REP1 (Cysteine endopeptidase Rep1) in Oryza sativa

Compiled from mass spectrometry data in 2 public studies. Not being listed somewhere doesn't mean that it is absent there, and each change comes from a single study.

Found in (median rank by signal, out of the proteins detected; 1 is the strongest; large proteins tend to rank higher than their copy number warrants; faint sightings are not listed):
cultured cells	rank 1100 of 1900 (1 study)
seed	rank 2700 of 6000 (1 study)
leaf	rank 4500 of 7800 (1 study)

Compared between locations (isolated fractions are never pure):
seed vs leaf [Oryza sativa]: 1.9-fold higher (n=3)